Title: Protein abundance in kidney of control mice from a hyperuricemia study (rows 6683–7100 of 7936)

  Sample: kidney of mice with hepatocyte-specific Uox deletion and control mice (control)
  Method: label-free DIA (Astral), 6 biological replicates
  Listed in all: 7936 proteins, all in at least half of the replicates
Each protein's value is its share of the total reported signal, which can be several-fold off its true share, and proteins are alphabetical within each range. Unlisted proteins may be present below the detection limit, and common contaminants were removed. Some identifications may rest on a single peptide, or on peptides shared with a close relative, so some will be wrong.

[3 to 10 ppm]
Gene name,Protein name
2010204K13Rik,CIP7
2310009B15Rik,RIKEN cDNA 2310009B15 gene
5430402E10Rik,Predicted gene 14744
Abca2,ATP-binding cassette sub-family A member 2
Acot5,Acyl-coenzyme A thioesterase 5
Actr5,Actin-related protein 5
Adarb1,Double-stranded RNA-specific editase 1
Adck2,Uncharacterized aarF domain-containing protein kinase 2
Add2,Beta-adducin
Adra2b,Alpha-2B adrenergic receptor
Agtr1a,Type-1 angiotensin II receptor A
Ahnak2,AHNAK nucleoprotein 2
Aif1,Allograft inflammatory factor 1
Aig1,Androgen-induced gene 1 protein
Ak5,Adenylate kinase isoenzyme 5
Akap8l,A-kinase anchor protein 8-like
Aldh3b2,Aldehyde dehydrogenase family 3 member B2
Alg3,"Dol-P-Man:Man(5)GlcNAc(2)-PP-Dol alpha-1,3-mannosyltransferase"
Angptl3,Angiopoietin-related protein 3
Ankrd40,Ankyrin repeat domain-containing protein 40
Ap1s3,AP-1 complex subunit sigma-3
Ap4b1,AP-4 complex subunit beta-1
Ap4m1,AP-4 complex subunit mu-1
Aph1a,Gamma-secretase subunit APH-1A
Arfrp1,ADP-ribosylation factor-related protein 1
Arhgap42,Rho GTPase-activating protein 42
Arhgef40,Rho guanine nucleotide exchange factor 40
Arl10,ADP-ribosylation factor-like protein 10
Arr3,Arrestin-C
Arrb2,Beta-arrestin-2
Arrdc1,Arrestin domain-containing protein 1
Atad2b,"ATPase family, AAA domain containing 2B"
Atp2b2,Plasma membrane calcium-transporting ATPase 2
Bag4,BAG family molecular chaperone regulator 4
Bbox1,Gamma-butyrobetaine dioxygenase
Bbs2,BBSome complex member BBS2
Bicc1,Protein bicaudal C homolog 1
Bin3,Bridging integrator 3
Bod1l,Biorientation of chromosomes in cell division protein 1-like 1
Borcs6,BLOC-1-related complex subunit 6
C1qtnf5,Complement C1q tumor necrosis factor-related protein 5
C1rl,Complement C1r subcomponent-like protein
C6,Complement component C6
C9orf72,Guanine nucleotide exchange factor C9orf72 homolog
Cachd1,VWFA and cache domain-containing protein 1
Capn7,Calpain-7
Casp7,Caspase-7
Ccdc134,Coiled-coil domain-containing protein 134
Ccdc160,Coiled-coil domain-containing protein 160
Ccdc186,Coiled-coil domain-containing protein 186
Ccdc85c,Coiled-coil domain-containing protein 85C
Ccn2,CCN family member 2
Ccnh,Cyclin-H
Ccser2,Serine-rich coiled-coil domain-containing protein 2
Cd180,CD180 antigen
Cdk5rap2,CDK5 regulatory subunit-associated protein 2
Cdo1,Cysteine dioxygenase type 1
Cebpz,CCAAT/enhancer-binding protein zeta
Cela1,Chymotrypsin-like elastase family member 1
Chka,Choline kinase alpha
Clec11a,C-type lectin domain family 11 member A
Clptm1l,Lipid scramblase CLPTM1L
Cmtm8,CKLF-like MARVEL transmembrane domain-containing protein 8
Col7a1,Collagen alpha-1(VII) chain
Cpxm1,Probable carboxypeptidase X1
Crp,C-reactive protein
Cyb5r4,Cytochrome b5 reductase 4
Cyp1b1,Cytochrome P450 1B1
Dcaf13,DDB1- and CUL4-associated factor 13
Dda1,DET1- and DDB1-associated protein 1
Ddx27,Probable ATP-dependent RNA helicase DDX27
Ddx28,Probable ATP-dependent RNA helicase DDX28
Ddx56,Probable ATP-dependent RNA helicase DDX56
Dgkd,Diacylglycerol kinase delta
Dgkq,Diacylglycerol kinase theta
Dhx37,MKIAA1517 protein
Dhx38,RNA helicase
Diaph3,Protein diaphanous homolog 3
Dmpk,Myotonin-protein kinase
Dnah14,"Dynein, axonemal, heavy chain 14"
Dnah17,Dynein axonemal heavy chain 17
Dnajc22,DnaJ homolog subfamily C member 22
Dock2,Dedicator of cytokinesis protein 2
Dph1,2-(3-amino-3-carboxypropyl)histidine synthase subunit 1
Dph7,Diphthine methyltransferase
Dtna,Dystrobrevin alpha
Dusp22,Dual specificity protein phosphatase 22
Ehmt1,Histone-lysine N-methyltransferase EHMT1
Emg1,Ribosomal RNA small subunit methyltransferase NEP1
Eps8l1,Epidermal growth factor receptor kinase substrate 8-like protein 1
Epx,Eosinophil peroxidase
Erbb3,Receptor tyrosine-protein kinase erbB-3
Erg,Transcriptional regulator ERG
Ero1b,ERO1-like protein beta
Faim,Fas apoptotic inhibitory molecule 1
Fam13a,Protein FAM13A
Fam171a1,"Family with sequence similarity 171, member A1"
Fam76a,Protein FAM76A
Fam76b,Protein FAM76B
Fastkd5,"FAST kinase domain-containing protein 5, mitochondrial"
Fbxo2,F-box only protein 2
Fbxo42,F-box only protein 42
Fcn1,Ficolin-1
Ffar2,Free fatty acid receptor 2
Fgd3,"FYVE, RhoGEF and PH domain-containing protein 3"
Fgd5,"FYVE, RhoGEF and PH domain-containing protein 5"
Fgfr1op2,FGFR1 oncogene partner 2 homolog
Fras1,Extracellular matrix organizing protein FRAS1
Fzd4,Frizzled-4
Gapdhs,"Glyceraldehyde-3-phosphate dehydrogenase, testis-specific"
Gbp5,Guanylate-binding protein 5
Gdap2,Ganglioside-induced differentiation-associated protein 2
Get1,Guided entry of tail-anchored proteins factor 1
Gfod2,Glucose-fructose oxidoreductase domain-containing protein 2
Gimap8,GTPase IMAP family member 8
Gm12250,Interferon-gamma-inducible GTPase 10
Gmeb2,Glucocorticoid modulatory element-binding protein 2
Gnb5,Guanine nucleotide-binding protein subunit beta-5
Gp1ba,Platelet glycoprotein Ib alpha chain
Gpatch1,G patch domain-containing protein 1
Gpm6b,Neuronal membrane glycoprotein M6-b
Gpsm3,G-protein-signaling modulator 3
Gpx8,Probable glutathione peroxidase 8
Grk5,G protein-coupled receptor kinase 5
Gtf2e2,General transcription factor IIE subunit 2
H1-3,Histone H1.3
H2-DMb1,"Class II histocompatibility antigen, M beta 1 chain"
Hmgcr,3-hydroxy-3-methylglutaryl-coenzyme A reductase
Hps5,BLOC-2 complex member HPS5
Ido2,"Indoleamine 2,3-dioxygenase 2"
Ift140,Intraflagellar transport protein 140 homolog
Ift20,Intraflagellar transport protein 20 homolog
Ift25,Intraflagellar transport protein 25 homolog
Ift74,Intraflagellar transport protein 74 homolog
IGHV,Immunoglobulin heavy chain variable region
Ighv1-9,Immunoglobulin heavy variable V1-9
Ighv2-9-1,Immunoglobulin heavy variable 2-9-1
Ighv3-1,Immunoglobulin heavy variable 3-1
Ighv4-1,Immunoglobulin heavy variable 4-1
Igkv1-117,Immunoglobulin kappa variable 1-117
Igkv14-130,Immunoglobulin kappa variable 14-130
Igkv15-103,Immunoglobulin kappa chain variable 15-103
Igkv4-53,Immunoglobulin kappa variable 4-53
Igkv4-68,Immunoglobulin kappa variable 4-68
Il16,Pro-interleukin-16
Il6st,Interleukin-6 receptor subunit beta
Ing1,Inhibitor of growth protein 1
Inpp4a,Inositol polyphosphate-4-phosphatase type I A
Ints11,Integrator complex subunit 11
Ints2,Integrator complex subunit 2
Ipmk,Inositol polyphosphate multikinase
Ipo13,Importin-13
Irf2bp2,Interferon regulatory factor 2-binding protein 2
Irgm2,Immunity-related GTPase family M protein 2
Isg20l2,Interferon-stimulated 20 kDa exonuclease-like 2
Itga9,Integrin alpha-9
Kazn,Kazrin
Kcnj15,ATP-sensitive inward rectifier potassium channel 15
Kcnq1,Potassium voltage-gated channel subfamily KQT member 1
Kctd17,Potassium channel tetramerisation domain containing 17
Kif13a,Kinesin-like protein KIF13A
Klhdc4,Kelch domain-containing protein 4
Large2,Xylosyl- and glucuronyltransferase LARGE2
Ldlr,Low-density lipoprotein receptor
Leng8,Leukocyte receptor cluster member 8 homolog
Lipg,Endothelial lipase
Loxl2,Lysyl oxidase homolog 2
Loxl4,Lysyl oxidase homolog 4
Lpar3,Lysophosphatidic acid receptor 3
Lsm5,"LSM5 homolog, U6 small nuclear RNA and mRNA degradation associated"
Lzts3,Leucine zipper putative tumor suppressor 3
Madd,MAP kinase-activating death domain protein
Maf1,Repressor of RNA polymerase III transcription MAF1 homolog
Mafk,Transcription factor MafK
Maged1,Melanoma-associated antigen D1
Magix,PDZ domain-containing protein MAGIX
Map1lc3a,Microtubule-associated protein 1 light chain 3 alpha
Map4k2,Mitogen-activated protein kinase kinase kinase kinase 2
Map4k4,Mitogen-activated protein kinase kinase kinase kinase 4
Map7d1,MAP7 domain-containing protein 1
Mapkap1,Target of rapamycin complex 2 subunit MAPKAP1
Mb,Myoglobin
Mcf2l,Guanine nucleotide exchange factor DBS
Mdk,Midkine
Med11,Mediator of RNA polymerase II transcription subunit 11
Med22,Mediator of RNA polymerase II transcription subunit 22
Mef2a,Myocyte-specific enhancer factor 2A
Mettl3,N(6)-adenosine-methyltransferase catalytic subunit METTL3
Mfsd4a,Major facilitator superfamily domain-containing protein 4A
Mfsd9,Major facilitator superfamily domain-containing protein 9
Mgat5,"Alpha-1,6-mannosylglycoprotein 6-beta-N-acetylglucosaminyltransferase A"
Mgme1,Mitochondrial genome maintenance exonuclease 1
Mid1,E3 ubiquitin-protein ligase Midline-1
Mindy4,Probable ubiquitin carboxyl-terminal hydrolase MINDY-4
Minpp1,Multiple inositol polyphosphate phosphatase 1
Misp,Mitotic interactor and substrate of PLK1
Mknk1,MAP kinase-interacting serine/threonine-protein kinase 1
Mogat2,2-acylglycerol O-acyltransferase 2
Morc2a,ATPase MORC2A
Morc3,MORC family CW-type zinc finger protein 3
Mpp2,MAGUK p55 subfamily member 2
Mrm3,"rRNA methyltransferase 3, mitochondrial"
Mtatp6,ATP synthase F(0) complex subunit a
Mthfd2,"Bifunctional methylenetetrahydrofolate dehydrogenase/cyclohydrolase, mitochondrial"
Mthfd2l,"Bifunctional methylenetetrahydrofolate dehydrogenase/cyclohydrolase 2, mitochondrial"
Mthfr,Methylenetetrahydrofolate reductase (NADPH)
Mtmr10,Myotubularin-related protein 10
Mtmr14,"Phosphatidylinositol-3,5-bisphosphate 3-phosphatase MTMR14"
Mvb12a,Multivesicular body subunit 12A
Naa30,N-alpha-acetyltransferase 30
Narf,Nuclear prelamin A recognition factor
Ncoa2,Nuclear receptor coactivator 2
Nf1,Neurofibromin
Nfxl1,"Nuclear transcription factor, X-box binding-like 1"
Nhsl3,NHS-like protein 3
Nifk,MKI67 FHA domain-interacting nucleolar phosphoprotein
Nosip,Nitric oxide synthase-interacting protein
Notch2,Neurogenic locus notch homolog protein 2
Npy,Pro-neuropeptide Y
Nr2c2,Nuclear receptor subfamily 2 group C member 2
Nradd,Death domain-containing membrane protein NRADD
Nrap,Nebulin-related-anchoring protein
Nsun6,tRNA (cytosine(72)-C(5))-methyltransferase NSUN6
Nudt15,Nucleotide triphosphate diphosphatase NUDT15
Nufip2,FMR1-interacting protein NUFIP2
Nxn,Nucleoredoxin
Orai1,Calcium release-activated calcium channel protein 1
Osbp2,Oxysterol-binding protein 2
Osbpl7,Oxysterol-binding protein
P01647,Ig kappa chain V-V region HP 124E1
P3h3,Prolyl 3-hydroxylase 3
Parp10,Protein mono-ADP-ribosyltransferase PARP10
Parp14,Protein mono-ADP-ribosyltransferase PARP14
Pde3b,"cGMP-inhibited 3',5'-cyclic phosphodiesterase 3B"
Pdgfra,Platelet-derived growth factor receptor alpha
Pear1,Platelet endothelial aggregation receptor 1
Pgm2l1,"Glucose 1,6-bisphosphate synthase"
Phc3,Polyhomeotic-like protein 3
Phf1,PHD finger protein 1
Phf14,PHD finger protein 14
Phf6,PHD finger protein 6
Phip,PH-interacting protein
Pik3cb,"Phosphatidylinositol 4,5-bisphosphate 3-kinase catalytic subunit beta isoform"
Pkp1,Plakophilin-1
Pla2r1,Secretory phospholipase A2 receptor
Plin4,Perilipin-4
Plpp6,Polyisoprenoid diphosphate/phosphate phosphohydrolase PLPP6
Plxnd1,Plexin-D1
Podn,Podocan
Polg,DNA polymerase subunit gamma-1
Polg2,DNA polymerase subunit gamma-2
Polr2m,DNA-directed RNA polymerase II subunit GRINL1A
Polr3c,DNA-directed RNA polymerase III subunit RPC3
Pomk,Protein O-mannose kinase
Ppp2r5b,Serine/threonine-protein phosphatase 2A 56 kDa regulatory subunit beta isoform
Ppp3cb,Serine/threonine-protein phosphatase 2B catalytic subunit beta isoform
Prg4,Proteoglycan 4
Prmt9,Protein arginine N-methyltransferase 9
Procr,Endothelial protein C receptor
Psme3ip1,PSME3-interacting protein
Psmg3,Proteasome assembly chaperone 3
Pstk,L-seryl-tRNA(Sec) kinase
Ptprb,Receptor-type tyrosine-protein phosphatase beta
Ptpre,Receptor-type tyrosine-protein phosphatase epsilon
Pusl1,tRNA pseudouridine synthase-like 1
Pyhin1,Pyrin and HIN domain-containing protein 1
Q53VP8,Kappa chain
Qrich1,Transcriptional regulator QRICH1
R3hcc1,R3H and coiled-coil domain-containing protein 1
Rab28,Ras-related protein Rab-28
Rab29,Ras-related protein Rab-7L1
Rabl3,Rab-like protein 3
Ranbp9,Ran-binding protein 9
Rbbp6,E3 ubiquitin-protein ligase RBBP6
Rbm12b2,RNA-binding protein 12B-B
Rbm34,RNA-binding protein 34
Rbm5,RNA-binding protein 5
Rbms3,"RNA-binding motif, single-stranded-interacting protein 3"
Rchy1,RING finger and CHY zinc finger domain-containing protein 1
Rcor3,REST corepressor 3
Rfc5,Replication factor C subunit 5
Rftn1,Raftlin
Rhbdf2,Inactive rhomboid protein 2
Rilp,Rab-interacting lysosomal protein
Rnasek,Ribonuclease kappa
Rnf11,RING finger protein 11
Rnf13,E3 ubiquitin-protein ligase RNF13
Rnf149,E3 ubiquitin-protein ligase RNF149
Rnf170,E3 ubiquitin-protein ligase RNF170
Rnf2,E3 ubiquitin-protein ligase RING2
Rpl37,Large ribosomal subunit protein eL37
Rpl7l1,Large ribosomal subunit protein uL30-like 1
Rpp40,Ribonuclease P protein subunit p40
Rps6kc1,Ribosomal protein S6 kinase delta-1
Rrm2b,Ribonucleoside-diphosphate reductase subunit M2 B
Rrp7a,Ribosomal RNA-processing protein 7 homolog A
Rtkn,Rhotekin
Samd4b,Protein Smaug homolog 2
Sap30bp,SAP30-binding protein
Scarf2,Scavenger receptor class F member 2
Sema4a,Semaphorin-4A
Senp3,Sentrin-specific protease 3
Setdb1,Histone-lysine N-methyltransferase SETDB1
Sh3pxd2b,SH3 and PX domain-containing protein 2B
Sh3yl1,SH3 domain-containing YSC84-like protein 1
Shank2,SH3 and multiple ankyrin repeat domains protein 2
Sharpin,Sharpin
Shfl,Shiftless antiviral inhibitor of ribosomal frameshifting protein homolog
Sipa1,Signal-induced proliferation-associated protein 1
Sirt1,NAD-dependent protein deacetylase sirtuin-1
Slc20a2,Sodium-dependent phosphate transporter 2
Slc23a2,Solute carrier family 23 member 2
Slc25a26,Mitochondrial S-adenosylmethionine carrier protein
Slc35f6,Solute carrier family 35 member F6
Slc39a11,Zinc transporter ZIP11
Slc39a14,Metal cation symporter ZIP14
Slc39a8,Metal cation symporter ZIP8
Slit2,Slit homolog 2 protein
Smad5,Mothers against decapentaplegic homolog 5
Smg7,Nonsense-mediated mRNA decay factor SMG7
Smim14,Small integral membrane protein 14
Smpdl3b,Acid sphingomyelinase-like phosphodiesterase 3b
Smyd3,Histone-lysine N-methyltransferase SMYD3
Snupn,Snurportin-1
Snx14,Sorting nexin-14
Snx16,Sorting nexin-16
Sp3,Transcription factor Sp3
Spata13,Spermatogenesis-associated protein 13
Spryd3,SPRY domain containing 3
Ss18,Protein SSXT
Stard3nl,STARD3 N-terminal-like protein
Stard4,StAR-related lipid transfer protein 4
Sting1,Stimulator of interferon genes protein
Stn1,CST complex subunit STN1
Suco,SUN domain-containing ossification factor
Svep1,"Sushi, von Willebrand factor type A, EGF and pentraxin domain-containing protein 1"
Svip,Small VCP/p97-interacting protein
Synpo2,Synaptopodin-2
Szt2,KICSTOR complex protein SZT2
Taf6,Transcription initiation factor TFIID subunit 6
Tbc1d2b,TBC1 domain family member 2B
Tbc1d7,TBC1 domain family member 7
Tceal5,Transcription elongation factor A protein-like 5
Tcf25,Ribosome quality control complex subunit TCF25
Tfb2m,"Dimethyladenosine transferase 2, mitochondrial"
Tff2,Trefoil factor 2
Thbs3,Thrombospondin-3
Thg1l,Probable tRNA(His) guanylyltransferase
Tmem123,Porimin
Tmem129,E3 ubiquitin-protein ligase TM129
Tmem150a,Transmembrane protein 150A
Tmem161a,Transmembrane protein 161A
Tmem167a,Protein kish-A
Tmem230,Transmembrane protein 230
Tmem260,Protein O-mannosyl-transferase TMEM260
Tmem50b,Transmembrane protein 50B
Tmem59,Transmembrane protein 59
Tmem62,Transmembrane protein 62
Tmem63a,Mechanosensitive cation channel TMEM63A
Tmem72,Transmembrane protein 72
Tnfrsf21,Tumor necrosis factor receptor superfamily member 21
Toe1,Target of EGR1 protein 1
Tor2a,Torsin-2A
Tor3a,Torsin-3A
Tppp,Tubulin polymerization-promoting protein
Tprn,Taperin
Tpte,Transmembrane phosphatase with tensin homology
Trappc14,Trafficking protein particle complex subunit 14
Trex1,Three-prime repair exonuclease 1
Trim12a,Tripartite motif-containing protein 12A
Trim65,E3 ubiquitin-protein ligase TRIM65
Trim7,E3 ubiquitin-protein ligase TRIM7
Trmt61a,tRNA (adenine(58)-N(1))-methyltransferase catalytic subunit TRMT61A
Trrap,Transformation/transcription domain-associated protein
Tsc22d2,TSC22 domain family protein 2
Tsen15,tRNA-splicing endonuclease subunit Sen15
Tspan31,Tetraspanin-31
Tspan6,Tetraspanin-6
Ttc8,Tetratricopeptide repeat protein 8
Tubgcp3,Gamma-tubulin complex component 3
Tut1,Speckle targeted PIP5K1A-regulated poly(A) polymerase
Twsg1,Twisted gastrulation protein homolog 1
Tyk2,Non-receptor tyrosine-protein kinase TYK2
Tyms,Thymidylate synthase
Tyw1,S-adenosyl-L-methionine-dependent tRNA 4-demethylwyosine synthase TYW1
Tyw3,tRNA wybutosine-synthesizing protein 3 homolog
Ubr7,Putative E3 ubiquitin-protein ligase UBR7
Urah,5-hydroxyisourate hydrolase
Usp33,Ubiquitin carboxyl-terminal hydrolase 33
Utp4,U3 small nucleolar RNA-associated protein 4 homolog
Uxt,Protein UXT
Vamp4,Vesicle-associated membrane protein 4
Vav1,Proto-oncogene vav
Vcpkmt,Protein N-lysine methyltransferase METTL21D
VH186.2-D-J-C,V304-D-J-C mu protein
Wdfy2,WD repeat and FYVE domain-containing protein 2
Wdr19,WD repeat-containing protein 19
Wdr4,tRNA (guanine-N(7)-)-methyltransferase non-catalytic subunit WDR4
Wdr54,WD repeat-containing protein 54
Wdr74,WD repeat-containing protein 74
Wdr83,WD repeat domain-containing protein 83
Wdr89,WD repeat-containing protein 89
Whr1,Winged helix repair factor 1
Wnk4,Serine/threonine-protein kinase WNK4
Yeats4,YEATS domain-containing protein 4
Yif1b,Protein YIF1B
Ypel5,Protein yippee-like 5
Ythdc2,3'-5' RNA helicase YTHDC2
Zc3h11a,Zinc finger CCCH domain-containing protein 11A
Zdhhc5,Palmitoyltransferase ZDHHC5
Zfp384,Zinc finger protein 384
Zfyve9,Zinc finger FYVE domain-containing protein
Zmynd10,Zinc finger MYND domain-containing protein 10
Znf148,Zinc finger protein 148
Znf219,Zinc finger protein 219
Znf593,Zinc finger protein 593
Znf740,Zinc finger protein 740
Znf830,Zinc finger protein 830